## Lectin, mannose binding 1 (LMAN1), Equus caballus

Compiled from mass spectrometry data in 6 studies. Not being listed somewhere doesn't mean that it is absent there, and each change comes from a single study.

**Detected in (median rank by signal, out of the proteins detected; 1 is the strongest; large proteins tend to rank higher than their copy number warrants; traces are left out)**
- myofibroblasts — no. 340 of 3200 (1 study)
- left atrium — no. 900 of 3800 (2 studies, 680 to 1100)
- right atrium — no. 940 of 3900 (2 studies, 890 to 990)
- left ventricle — no. 960 of 3600 (2 studies, 830 to 1100)
- superficial digital flexor tendon — no. 1100 of 4600 (1 study)
- right ventricle — no. 1100 of 4600 (1 study)
- common digital extensor tendon — no. 1000 of 3800 (1 study)
- deep digital flexor tendon — no. 1100 of 3900 (1 study)
- endometrium — no. 890 of 2000 (1 study)
- articular cartilage — no. 1700 of 3000 (1 study)